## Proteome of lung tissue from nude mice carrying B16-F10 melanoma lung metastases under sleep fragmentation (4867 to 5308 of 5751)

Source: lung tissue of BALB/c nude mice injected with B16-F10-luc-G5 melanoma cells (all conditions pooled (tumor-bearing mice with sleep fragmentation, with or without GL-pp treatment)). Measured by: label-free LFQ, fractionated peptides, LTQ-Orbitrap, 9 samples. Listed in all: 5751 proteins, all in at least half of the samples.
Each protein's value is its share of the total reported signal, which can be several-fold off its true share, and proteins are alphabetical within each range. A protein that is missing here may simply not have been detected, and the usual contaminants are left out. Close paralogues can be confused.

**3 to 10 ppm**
gene_name	accession	protein
Abhd4	Q8VD66	(Lyso)-N-acylphosphatidylethanolamine lipase
Abhd5	Q9DBL9	1-acylglycerol-3-phosphate O-acyltransferase ABHD5
Adam17	Q9Z0F8	Disintegrin and metalloproteinase domain-containing protein 17
Afg3l1	Q920A7	Mitochondrial inner membrane m-AAA protease component AFG3L1
Alkbh3	Q8K1E6	Alpha-ketoglutarate-dependent dioxygenase alkB homolog 3
Alox15	P39654	Polyunsaturated fatty acid lipoxygenase ALOX15
Alox5ap	P30355	Arachidonate 5-lipoxygenase-activating protein
Amt	Q8CFA2	Aminomethyltransferase, mitochondrial
Ap4e1	Q80V94	AP-4 complex subunit epsilon-1
Arhgef5	E9Q7D5	Rho guanine nucleotide exchange factor 5
Bloc1s5	Q8R015	Biogenesis of lysosome-related organelles complex 1 subunit 5
Bpifb1	Q61114	BPI fold-containing family B member 1
Brd3	Q8K2F0	Bromodomain-containing protein 3
Ccn2	P29268	CCN family member 2
Cd274	Q9EP73	Programmed cell death 1 ligand 1
Cdk7	Q03147	Cyclin-dependent kinase 7
Ciao2a	Q9DCL2	Cytosolic iron-sulfur assembly component 2A
Cldnd1	Q9CQX5	Claudin domain-containing protein 1
Clmn	Q8C5W0	Calmin
Cnst	Q8CBC4	Consortin
Cog2	Q921L5	Conserved oligomeric Golgi complex subunit 2
Coq7	P97478	NADPH-dependent 3-demethoxyubiquinone 3-hydroxylase, mitochondrial
Creg1	O88668	Protein CREG1
Cyp39a1	Q9JKJ9	24-hydroxycholesterol 7-alpha-hydroxylase
Decr2	Q9WV68	Peroxisomal 2,4-dienoyl-CoA reductase [(3E)-enoyl-CoA-producing]
Dennd5a	Q6PAL8	DENN domain-containing protein 5A
Dpp8	Q80YA7	Dipeptidyl peptidase 8
Elp5	Q99L85	Elongator complex protein 5
F13b	Q07968	Coagulation factor XIII B chain
Fahd1	Q8R0F8	Oxaloacetate tautomerase FAHD1, mitochondrial
Fanci	Q8K368	Fanconi anemia group I protein homolog
Fer	P70451	Tyrosine-protein kinase Fer
Fgd4	Q91ZT5	FYVE, RhoGEF and PH domain-containing protein 4
Flt1	P35969	Vascular endothelial growth factor receptor 1
Gemin4	Q6P6L6	Gem (Nuclear organelle) associated protein 4
Ggcx	Q9QYC7	Vitamin K-dependent gamma-carboxylase
Gla	P51569	Alpha-galactosidase A
Glmn	Q8BZM1	Glomulin
Gna12	P27600	Guanine nucleotide-binding protein subunit alpha-12
Gtf2e2	Q9D902	General transcription factor IIE subunit 2
Hmbox1	Q8BJA3	Homeobox-containing protein 1
Hps5	P59438	BLOC-2 complex member HPS5
Inpp4a	Q9EPW0	Inositol polyphosphate-4-phosphatase type I A
Inpp5f	Q8CDA1	Phosphatidylinositide phosphatase SAC2
Iqce	Q6PCQ0	IQ domain-containing protein E
Kcnab2	P62482	Voltage-gated potassium channel subunit beta-2
Kdm3a	Q6PCM1	Lysine-specific demethylase 3A
Lamp3	Q7TST5	Lysosome-associated membrane glycoprotein 3
Lars2	Q8VDC0	Probable leucine--tRNA ligase, mitochondrial
Lrrc8a	Q80WG5	Volume-regulated anion channel subunit LRRC8A
Lsg1	Q3UM18	Large subunit GTPase 1 homolog
Lyar	Q08288	Cell growth-regulating nucleolar protein
Mab21l4	Q8CEZ4	Protein mab-21-like 4
Map1a	Q9QYR6	Microtubule-associated protein 1A
Map2	Q3TLQ0	Microtubule-associated protein
Map3k3	Q61084	Mitogen-activated protein kinase kinase kinase 3
Map4k2	Q61161	Mitogen-activated protein kinase kinase kinase kinase 2
Mios	Q8VE19	GATOR2 complex protein MIOS
Mnat1	P51949	CDK-activating kinase assembly factor MAT1
Mrpl49	Q9CQ40	Large ribosomal subunit protein mL49
Myd88	P22366	Myeloid differentiation primary response protein MyD88
Myo1g	Q5SUA5	Unconventional myosin-Ig
Ncoa1	P70365	Nuclear receptor coactivator 1
Neb	A2AQA9	Nebulin
Nek1	P51954	Serine/threonine-protein kinase Nek1
Nfxl1	E9Q8I7	Nuclear transcription factor, X-box binding-like 1
Nfya	P23708	Nuclear transcription factor Y subunit alpha
Nsun6	Q7TS68	tRNA (cytosine(72)-C(5))-methyltransferase NSUN6
Nubp2	Q9R061	Cytosolic Fe-S cluster assembly factor NUBP2
P2rx4	Q9JJX6	P2X purinoceptor 4
Pam16	Q9CQV1	Mitochondrial import inner membrane translocase subunit TIM16
Pcyox1l	Q8C7K6	Prenylcysteine oxidase 1-like
Pdcl	Q9DBX2	Phosducin-like protein
Pde4d	Q01063	3',5'-cyclic-AMP phosphodiesterase 4D
Phlpp1	Q8CHE4	PH domain leucine-rich repeat-containing protein phosphatase 1
Phykpl	Q8R1K4	5-phosphohydroxy-L-lysine phospho-lyase
Pi4k2b	Q8CBQ5	Phosphatidylinositol 4-kinase type 2-beta
Pi4kb	Q8BKC8	Phosphatidylinositol 4-kinase beta
Pigg	D3Z4I0	Phosphatidylinositol glycan anchor biosynthesis, class G
Plekha7	Q3UIL6	Pleckstrin homology domain-containing family A member 7
Polr1b	P70700	DNA-directed RNA polymerase I subunit RPA2
Ppp6r2	Q8R3Q2	Serine/threonine-protein phosphatase 6 regulatory subunit 2
Pptc7	Q6NVE9	Protein phosphatase PTC7 homolog
Prpf18	Q8BM39	Pre-mRNA-splicing factor 18
Prpf38b	Q80SY5	Pre-mRNA-splicing factor 38B
Prph	P15331	Peripherin
Ptma	P26350	Prothymosin alpha
Qpctl	Q8BH73	Glutaminyl-peptide cyclotransferase-like protein
Rab11fip2	G3XA57	Rab11 family-interacting protein 2
Ralbp1	Q62172	RalA-binding protein 1
Rftn1	Q6A0D4	Raftlin
Rgl3	Q3UYI5	Ral guanine nucleotide dissociation stimulator-like 3
Rhod	P97348	Rho-related GTP-binding protein RhoD
RtcA	Q9D7H3	RNA 3'-terminal phosphate cyclase
Rtf2	Q99K95	Replication termination factor 2
Sgcd	P82347	Delta-sarcoglycan
Sgip1	Q8VD37	SH3-containing GRB2-like protein 3-interacting protein 1
Sgsh	Q9EQ08	Heparan N-sulfatase
Sh3tc1	G3X9F6	SH3 domain and tetratricopeptide repeats 1
Sigirr	Q9JLZ8	Single Ig IL-1-related receptor
Slc11a2	P49282	Natural resistance-associated macrophage protein 2
Slc25a22/Slc25a18	Q9D6M3	Mitochondrial glutamate carrier 1
Slc30a1	Q60738	Proton-coupled zinc antiporter SLC30A1
Slc4a2	P13808	Anion exchange protein 2
Slc7a6	Q8BGK6	Y+L amino acid transporter 2
Slx9	P58468	Ribosome biogenesis protein SLX9 homolog
Sp1	O89090	Transcription factor Sp1
Stxbp5	Q8K400	Syntaxin-binding protein 5
Sugp1	Q8CH02	SURP and G-patch domain-containing protein 1
Suz12	Q80U70	Polycomb protein Suz12
Syngr1	O55100	Synaptogyrin-1
Synpo2	Q91YE8	Synaptopodin-2
Szt2	A2A9C3	KICSTOR complex protein SZT2
Tango6	Q8C3S2	Transport and Golgi organization protein 6 homolog
Tbc1d10a	P58802	TBC1 domain family member 10A
Tcf25	Q8R3L2	Ribosome quality control complex subunit TCF25
Tex2	Q6ZPJ0	Testis-expressed protein 2
Them6	Q80ZW2	Protein THEM6
Thoc1	Q8R3N6	THO complex subunit 1
Thoc5	Q8BKT7	THO complex subunit 5 homolog
Timm17a	Q9Z0V8	Mitochondrial import inner membrane translocase subunit Tim17-A
Tmem176b	Q9R1Q6	Transmembrane protein 176B
Tmem259	Q8CIV2	Membralin
Trim32	Q8CH72	E3 ubiquitin-protein ligase TRIM32
Utp14a	Q640M1	U3 small nucleolar RNA-associated protein 14 homolog A
Vars2	Q3U2A8	Valine--tRNA ligase, mitochondrial
Vhl	P40338	von Hippel-Lindau disease tumor suppressor
Wdr41	Q3UDP0	WD repeat-containing protein 41
Wdr45b	Q9CR39	WD repeat domain phosphoinositide-interacting protein 3
Wdr70	Q3TWF6	WD repeat-containing protein 70
Wipf1	Q8K1I7	WAS/WASL-interacting protein family member 1
Wwc1	Q5SXA9	Protein KIBRA

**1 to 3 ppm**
gene	protein_id	protein
5031439G07Rik	B1APX2	RIKEN cDNA 5031439G07 gene
9930111J21Rik2	Q5SVP2	RIKEN cDNA 9930111J21 gene 2
Abcb10	Q9JI39	ATP-binding cassette sub-family B member 10, mitochondrial
Abcb8	Q9CXJ4	Mitochondrial potassium channel ATP-binding subunit
Abhd17b	Q7M759	Alpha/beta hydrolase domain-containing protein 17B
Abtb2	Q7TQI7	Ankyrin repeat and BTB/POZ domain-containing protein 2
Acbd6	Q9D061	Acyl-CoA-binding domain-containing protein 6
Acot8	P58137	Acyl-coenzyme A thioesterase 8
Acp2	P24638	Lysosomal acid phosphatase
Adar	Q99MU3	Double-stranded RNA-specific adenosine deaminase
Adcy7	P51829	Adenylate cyclase type 7
Aebp2	Q9Z248	Zinc finger protein AEBP2
Afap1l2	Q5DTU0	Actin filament-associated protein 1-like 2
AI182371	A2AS37	Expressed sequence AI182371
Aldob	Q91Y97	Fructose-bisphosphate aldolase B
Ankrd50	F7BE84	Ankyrin repeat domain 50
Ap1s3	Q7TN05	AP-1 complex subunit sigma-3
Apbb2	Q9DBR4	Amyloid beta precursor protein binding family B member 2
Apc	Q61315	Adenomatous polyposis coli protein
Arg2	O08691	Arginase-2, mitochondrial
Arhgap24	Q8C4V1	Rho GTPase-activating protein 24
Arid1b	E9Q4N7	AT-rich interactive domain-containing protein 1B
Arl6	O88848	ADP-ribosylation factor-like protein 6
Arrdc1	Q99KN1	Arrestin domain-containing protein 1
Ascc2	Q91WR3	Activating signal cointegrator 1 complex subunit 2
Atad2b	E9Q166	ATPase family, AAA domain containing 2B
Atp6ap1	Q9R1Q9	V-type proton ATPase subunit S1
Atp6ap2	Q9CYN9	Renin receptor
Atp6v0c	P63082	V-type proton ATPase 16 kDa proteolipid subunit c
Atpaf2	Q91YY4	ATP synthase mitochondrial F1 complex assembly factor 2
Bcr	Q6PAJ1	Breakpoint cluster region protein
C1rb/C1ra	Q8CFG9	Complement C1r-B subcomponent
C1s2	Q8CFG8	Complement C1s-1 subcomponent
C2	P21180	Complement C2
Ca13	Q9D6N1	Carbonic anhydrase 13
Cars2	Q8BYM8	Probable cysteine--tRNA ligase, mitochondrial
Ccdc43	Q9CR29	Coiled-coil domain-containing protein 43
Ccdc85c	E9Q6B2	Coiled-coil domain-containing protein 85C
Ccdc86	Q9JJ89	Coiled-coil domain-containing protein 86
Ccdc9b	A3KGF9	Coiled-coil domain-containing protein 9B
Ccnh	Q61458	Cyclin-H
Cd109	Q8R422	CD109 antigen
Cdh2	P15116	Cadherin-2
Cdk12	Q14AX6	Cyclin-dependent kinase 12
Cdk6	Q64261	Cyclin-dependent kinase 6
Chuk	Q60680	Inhibitor of nuclear factor kappa-B kinase subunit alpha
Cip2a	Q8BWY9	Protein CIP2A
Clybl	Q8R4N0	Citramalyl-CoA lyase, mitochondrial
Cobl	Q5NBX1	Protein cordon-bleu
Col15a1	O35206	Collagen alpha-1(XV) chain
Coro2b	Q8BH44	Coronin-2B
Cox7a2l	Q61387	Cytochrome c oxidase subunit 7A2-like, mitochondrial
Cpeb4	Q7TN98	Cytoplasmic polyadenylation element-binding protein 4
Cpm	Q80V42	Carboxypeptidase M
Cps1	Q8C196	Carbamoyl-phosphate synthase [ammonia], mitochondrial
Crnkl1	P63154	Crooked neck-like protein 1
Crocc	Q8CJ40	Rootletin
Crybg3	Q80W49	Beta/gamma crystallin domain-containing protein 3
Cstf2t	Q8C7E9	Cleavage stimulation factor subunit 2 tau variant
Cwc15	Q9JHS9	Spliceosome-associated protein CWC15 homolog
Cwc27	Q3TKY6	Spliceosome-associated protein CWC27 homolog
Cwf19l1	Q8CI33	CWF19-like protein 1
Cyfip2	Q5SQX6	Cytoplasmic FMR1-interacting protein 2
Cyp4f14	Q9EP75	Leukotriene-B4 omega-hydroxylase 3
Dck	P43346	Deoxycytidine kinase
Ddx56	Q9D0R4	Probable ATP-dependent RNA helicase DDX56
Dennd4a	E9Q8V6	DENN domain containing 4A
Dgka	O88673	Diacylglycerol kinase alpha
Dnaaf10	Q8BGF3	Dynein axonemal assembly factor 10
Dohh	Q99LN9	Deoxyhypusine hydroxylase
Dpagt1	P42867	UDP-N-acetylglucosamine--dolichyl-phosphate N-acetylglucosaminephosphotransferase
Dpy19l1	A6X919	Protein C-mannosyl-transferase DPY19L1
Dtnb	O70585	Dystrobrevin beta
Dym	Q8CHY3	Dymeclin
Dyrk1a	Q61214	Dual specificity tyrosine-phosphorylation-regulated kinase 1A
Ear2	P97425	Eosinophil cationic protein 2
Ecsit	Q9QZH6	Evolutionarily conserved signaling intermediate in Toll pathway, mitochondrial
Eef2k	O08796	Eukaryotic elongation factor 2 kinase
Emsy	Q8BMB0	BRCA2-interacting transcriptional repressor EMSY
Enoph1	Q8BGB7	Enolase-phosphatase E1
Ep300	B2RWS6	Histone acetyltransferase p300
Ephb4	P54761	Ephrin type-B receptor 4
Ercc3	P49135	General transcription and DNA repair factor IIH helicase/translocase subunit XPB
Ercc5	P35689	DNA excision repair protein ERCC-5
Esf1	Q3V1V3	ESF1 homolog
Ess2	O70279	Splicing factor ESS-2 homolog
Evi5	P97366	Ecotropic viral integration site 5 protein
Fadd	Q61160	FAS-associated death domain protein
Farp2	Q91VS8	FERM, ARHGEF and pleckstrin domain-containing protein 2
Fat1	F2Z4A3	FAT atypical cadherin 1
Fbxw11	Q5SRY7	F-box/WD repeat-containing protein 11
Fgf1	P61148	Fibroblast growth factor 1
Flad1	Q8R123	FAD synthase
Focad	A2AKG8	Focadhesin
Foxk2	Q3UCQ1	Forkhead box protein K2
Fpr2/Fpr-s1	O88536	Formyl peptide receptor 2
Fry	E9Q8I9	Protein furry homolog
Fuca2	Q99KR8	Plasma alpha-L-fucosidase
Fut11	Q8BHC9	GDP-fucose protein O-fucosyltransferase 4
Gas2l1	Q8JZP9	GAS2-like protein 1
Gcat	O88986	2-amino-3-ketobutyrate coenzyme A ligase, mitochondrial
Ggct	Q9D7X8	Gamma-glutamylcyclotransferase
Gimap7	Q8R379	GTPase, IMAP family member 7
Gimap9	G3X987	GTPase IMAP family member 9
Glmp	Q9JHJ3	Glycosylated lysosomal membrane protein
Gnmt	Q9QXF8	Glycine N-methyltransferase
Gp5	O08742	Platelet glycoprotein V
Gpx2	Q9JHC0	Glutathione peroxidase 2
Grb10	Q60760	Growth factor receptor-bound protein 10
Grk6	O70293	G protein-coupled receptor kinase 6
Grn	P28798	Progranulin
Gsdme	Q9Z2D3	Gasdermin-E
Gsta1/Gsta2	P13745	Glutathione S-transferase A1
Gtf2e1	Q9D0D5	General transcription factor IIE subunit 1
Hectd4	E9Q2E4	HECT domain E3 ubiquitin protein ligase 4
Hells	Q60848	Lymphocyte-specific helicase
Hm13	Q9D8V0	Signal peptide peptidase
Hoxa5	P09021	Homeobox protein Hox-A5
Ift122	Q6NWV3	Intraflagellar transport protein 122 homolog
Ift56	Q8BS45	Intraflagellar transport protein 56
Igkv9-120	P01639	Immunoglobulin kappa chain variable 9-120
Il10rb	Q61190	Interleukin-10 receptor subunit beta
Impa2	Q91UZ5	Inositol monophosphatase 2
Ints4	Q8CIM8	Integrator complex subunit 4
Ints5	Q8CHT3	Integrator complex subunit 5
Ip6k1	Q6PD10	Inositol hexakisphosphate kinase 1
Irf3	P70671	Interferon regulatory factor 3
Irf9	Q61179	Interferon regulatory factor 9
Irs2	P81122	Insulin receptor substrate 2
Isy1	Q69ZQ2	Pre-mRNA-splicing factor ISY1 homolog
Itpr2	Q9Z329	Inositol 1,4,5-trisphosphate-gated calcium channel ITPR2
Jagn1	Q5XKN4	Protein jagunal homolog 1
Jam2	Q9JI59	Junctional adhesion molecule B
Jmjd1c	Q69ZK6	Probable JmjC domain-containing histone demethylation protein 2C
Kif14	L0N7N1	Kinesin-like protein KIF14
Kif16b	B1AVY7	Kinesin-like protein KIF16B
Kif2c	Q922S8	Kinesin-like protein KIF2C
Kin	Q8K339	DNA/RNA-binding protein KIN17
Klhl22	Q99JN2	Kelch-like protein 22
Lias	Q99M04	Lipoyl synthase, mitochondrial
Limk2	O54785	LIM domain kinase 2
Lpxn	Q99N69	Leupaxin
Lrrc1	Q80VQ1	Leucine-rich repeat-containing protein 1
Lrrc8c	Q8R502	Volume-regulated anion channel subunit LRRC8C
Lyst	P97412	Lysosomal-trafficking regulator
Mak16	Q8BGS0	Protein MAK16 homolog
Map3k6	Q9WTR2	Mitogen-activated protein kinase kinase kinase 6
Maz	P56671	Myc-associated zinc finger protein
Mcm3ap	Q9WUU9	Germinal-center associated nuclear protein
Med14	A2ABV5	Mediator of RNA polymerase II transcription subunit 14
Med25	Q8VCB2	Mediator of RNA polymerase II transcription subunit 25
Med27	Q9DB40	Mediator of RNA polymerase II transcription subunit 27
Mib1	Q80SY4	E3 ubiquitin-protein ligase MIB1
Mknk1	O08605	MAP kinase-interacting serine/threonine-protein kinase 1
Mmrn1	B2RPV6	Multimerin-1
Morc3	F7BJB9	MORC family CW-type zinc finger protein 3
Mrps23	Q8VE22	Small ribosomal subunit protein mS23
Mrps25	Q9D125	Small ribosomal subunit protein mS25
Mrps26	Q80ZS3	Small ribosomal subunit protein mS26
Mt1	P02802	Metallothionein-1
Mta3	Q924K8	Metastasis-associated protein MTA3
Mtmr6	Q8VE11	Phosphatidylinositol-3,5-bisphosphate 3-phosphatase MTMR6
Mtnd4	P03911	NADH-ubiquinone oxidoreductase chain 4
Mvk	Q9R008	Mevalonate kinase
Mybphl	Q5FW53	Myosin-binding protein H-like
Myh1	Q5SX40	Myosin-1
Myom1	Q62234	Myomesin-1
Naa38	Q9D2U5	N-alpha-acetyltransferase 38, NatC auxiliary subunit
Nab1	Q61122	NGFI-A-binding protein 1
Nagpa	Q8BJ48	N-acetylglucosamine-1-phosphodiester alpha-N-acetylglucosaminidase
Nbn	Q9R207	Nibrin
Ndel1	Q9ERR1	Nuclear distribution protein nudE-like 1
Ndufaf1	Q9CWX2	Complex I intermediate-associated protein 30, mitochondrial
Ndufaf4	Q9D1H6	NADH dehydrogenase [ubiquinone] 1 alpha subcomplex assembly factor 4
Ndufb6	Q3UIU2	NADH dehydrogenase [ubiquinone] 1 beta subcomplex subunit 6
Neo1	P97798	Neogenin
Nfic	P70255	Nuclear factor 1 C-type
Nid2	O88322	Nidogen-2
Npr3	P70180	Atrial natriuretic peptide receptor 3
Nrp2	O35375	Neuropilin-2
Nudt12	Q9DCN1	NAD-capped RNA hydrolase NUDT12
Ogfod1	Q3U0K8	Prolyl 3-hydroxylase OGFOD1
Optn	Q8K3K8	Optineurin
Orai1	Q8BWG9	Calcium release-activated calcium channel protein 1
P01636	P01636	Ig kappa chain V-V region MOPC 149
P33monox	Q9DBN4	Putative monooxygenase p33MONOX
Parl	Q5XJY4	Presenilin-associated rhomboid-like protein, mitochondrial
Pcbp4	P57724	Poly(rC)-binding protein 4
Pdrg1	P59048	p53 and DNA damage-regulated protein 1
Pes1	Q9EQ61	Pescadillo homolog
Pglyrp2	Q8VCS0	N-acetylmuramoyl-L-alanine amidase
Phf8	Q80TJ7	Histone lysine demethylase PHF8
Piezo1	E2JF22	Piezo-type mechanosensitive ion channel component 1
Pih1d1	Q9CQJ2	PIH1 domain-containing protein 1
Pik3cd	O35904	Phosphatidylinositol 4,5-bisphosphate 3-kinase catalytic subunit delta isoform
Pisd	Q8BSF4	Phosphatidylserine decarboxylase proenzyme, mitochondrial
Pitpnc1	Q8K4R4	Cytoplasmic phosphatidylinositol transfer protein 1
Pja2	Q80U04	E3 ubiquitin-protein ligase Praja-2
Pkp3	Q9QY23	Plakophilin-3
Plau	P06869	Urokinase-type plasminogen activator
Pnpla2	Q8BJ56	Patatin-like phospholipase domain-containing protein 2
Pold3	Q9EQ28	DNA polymerase delta subunit 3
Ppox	P51175	Protoporphyrinogen oxidase
Prex2	Q3LAC4	Phosphatidylinositol 3,4,5-trisphosphate-dependent Rac exchanger 2 protein
Ptprk	P35822	Receptor-type tyrosine-protein phosphatase kappa
Pxk	Q8BX57	PX domain-containing protein kinase-like protein
Rab24	P35290	Ras-related protein Rab-24
Rab34	Q64008	Ras-related protein Rab-34
Rab3il1	Q8VDV3	Guanine nucleotide exchange factor for Rab-3A
Rad18	Q9QXK2	E3 ubiquitin-protein ligase RAD18
Ralgapa1	Q6GYP7	Ral GTPase-activating protein subunit alpha-1
Rapgef6	Q5NCJ4	Rap guanine nucleotide exchange factor (GEF) 6
Rcbtb2	Q99LJ7	RCC1 and BTB domain-containing protein 2
Rex1bd	Q9CYZ6	Required for excision 1-B domain-containing protein
Rgs12	Q8CGE9	Regulator of G-protein signaling 12
Rin2	Q9D684	Ras and Rab interactor 2
Riox1	Q9JJF3	Ribosomal oxygenase 1
Ripk2	P58801	Receptor-interacting serine/threonine-protein kinase 2
Rnasel	Q05921	2-5A-dependent ribonuclease
Rnf2	Q9CQJ4	E3 ubiquitin-protein ligase RING2
Rnps1	Q99M28	RNA-binding protein with serine-rich domain 1
Rrp9	Q91WM3	U3 small nucleolar RNA-interacting protein 2
Rsph9	Q9D9V4	Radial spoke head protein 9 homolog
Rtn4ip1	Q924D0	NAD(P)H oxidoreductase RTN4IP1, mitochondrial
Samd4b	Q80XS6	Protein Smaug homolog 2
Selenon	D3Z2R5	Selenoprotein N
Serpina10	Q8R121	Protein Z-dependent protease inhibitor
Sfn	O70456	14-3-3 protein sigma
Sgk3	Q9ERE3	Serine/threonine-protein kinase Sgk3
Sh2d4a	Q9D7V1	SH2 domain-containing protein 4A
Shpk	Q9D5J6	Sedoheptulokinase
Sik3	Q6P4S6	Serine/threonine-protein kinase SIK3
Sike1	Q9CPR7	Suppressor of IKBKE 1
Sil1	Q9EPK6	Nucleotide exchange factor SIL1
Slc12a9	Q99MR3	Solute carrier family 12 member 9
Slc25a40	Q8BGP6	Mitochondrial glutathione transporter SLC25A40
Slc25a51	Q5HZI9	Mitochondrial nicotinamide adenine dinucleotide transporter SLC25A51
Slc27a1	Q60714	Long-chain fatty acid transport protein 1
Slc2a3	P32037	Solute carrier family 2, facilitated glucose transporter member 3
Slc30a9	Q5IRJ6	Proton-coupled zinc antiporter SLC30A9, mitochondrial
Slc38a10	Q5I012	Solute carrier family 38 member 10
Slc38a2	Q8CFE6	Sodium-coupled neutral amino acid symporter 2
Slc39a10	Q6P5F6	Zinc transporter ZIP10
Slit3	Q9WVB4	Slit homolog 3 protein
Smad4	P97471	Mothers against decapentaplegic homolog 4
Smg7	Q5RJH6	Nonsense-mediated mRNA decay factor SMG7
Snf8	Q9CZ28	Vacuolar-sorting protein SNF8
Snx13	Q6PHS6	Sorting nexin-13
Snx21	Q3UR97	Sorting nexin-21
Snx33	Q4VAA7	Sorting nexin-33
Spg7	Q3ULF4	Mitochondrial inner membrane m-AAA protease component paraplegin
Sphk1	Q8CI15	Sphingosine kinase 1
Spice1	Q8C804	Spindle and centriole-associated protein 1
Spryd7	Q3TFQ1	SPRY domain-containing protein 7
St3gal4	Q91Y74	CMP-N-acetylneuraminate-beta-galactosamide-alpha-2,3-sialyltransferase 4
St6gal1	Q64685	Beta-galactoside alpha-2,6-sialyltransferase 1
Stard5	Q9EPQ7	StAR-related lipid transfer protein 5
Stk38l	Q7TSE6	Serine/threonine-protein kinase 38-like
Stx16	Q8BVI5	Syntaxin-16
Stx18	Q8VDS8	Syntaxin-18
Stx2	Q00262	Syntaxin-2
Sult1a1	P52840	Sulfotransferase 1A1
Surf1	P09925	Surfeit locus protein 1
Tamalin	Q9JJA9	General receptor for phosphoinositides 1-associated scaffold protein
Tasor	Q69ZR9	Protein TASOR
Tbc1d2	B1AVH7	TBC1 domain family member 2A
Tent4b	Q68ED3	Terminal nucleotidyltransferase 4B
Tex10	Q3URQ0	Testis-expressed protein 10
Tgfbr2	Q62312	TGF-beta receptor type-2
Tgfbrap1	Q3UR70	Transforming growth factor-beta receptor-associated protein 1
Timm10	P62073	Mitochondrial import inner membrane translocase subunit Tim10
Tmem106b	Q80X71	Transmembrane protein 106B
Tmem97	Q8VD00	Sigma intracellular receptor 2
Tmlhe	Q91ZE0	Trimethyllysine dioxygenase, mitochondrial
Tmod2	Q9JKK7	Tropomodulin-2
Tmppe	D3Z286	Transmembrane protein with metallophosphoesterase domain
Tnfaip8l2	Q9D8Y7	Tumor necrosis factor alpha-induced protein 8-like protein 2
Tnfsf10	P50592	Tumor necrosis factor ligand superfamily member 10
Tpd52l1	O54818	Tumor protein D53
Tpmt	O55060	Thiopurine S-methyltransferase
Trappc1	Q5NCF2	Trafficking protein particle complex subunit 1
Trappc2l	Q9JME7	Trafficking protein particle complex subunit 2-like protein
Trim26	Q99PN3	Tripartite motif-containing protein 26
Trim33	Q99PP7	E3 ubiquitin-protein ligase TRIM33
Trim72	Q1XH17	Tripartite motif-containing protein 72
Tsc22d4	Q9EQN3	TSC22 domain family protein 4
Tubb4a	Q9D6F9	Tubulin beta-4A chain
Ubr3	Q5U430	E3 ubiquitin-protein ligase UBR3
Ucp1	P12242	Mitochondrial brown fat uncoupling protein 1
Upf3b	Q3ULL6	UPF3 regulator of nonsense transcripts homolog B (yeast)
Uqcc1	Q9CWU6	Ubiquinol-cytochrome c reductase complex assembly factor 1
Usp25	P57080	Ubiquitin carboxyl-terminal hydrolase 25
Usp46	P62069	Ubiquitin carboxyl-terminal hydrolase 46
Utp11	Q9CZJ1	Probable U3 small nucleolar RNA-associated protein 11
Utp25	Q8BTT6	U3 small nucleolar RNA-associated protein 25 homolog
Utp4	Q8R2N2	U3 small nucleolar RNA-associated protein 4 homolog
Vcpkmt	Q8C436	Protein N-lysine methyltransferase METTL21D
Vipas39	Q8BGQ1	Spermatogenesis-defective protein 39 homolog
Vnn3	Q9QZ25	Vascular non-inflammatory molecule 3
Vps8	Q0P5W1	Vacuolar protein sorting-associated protein 8 homolog
Wdfy4	E9Q2M9	WD repeat- and FYVE domain-containing protein 4
Wdr20	Q9D5R2	WD repeat-containing protein 20
Wdr59	Q8C0M0	GATOR2 complex protein WDR59
Wipf2	Q6PEV3	WAS/WASL-interacting protein family member 2
Yipf3	Q3UDR8	Protein YIPF3
Ythdc2	B2RR83	3'-5' RNA helicase YTHDC2
Zbtb20	Q8K0L9	Zinc finger and BTB domain-containing protein 20
Zfpl1	Q9DB43	Zinc finger protein-like 1
Znf148	Q61624	Zinc finger protein 148
Zwilch	Q8R060	Protein zwilch homolog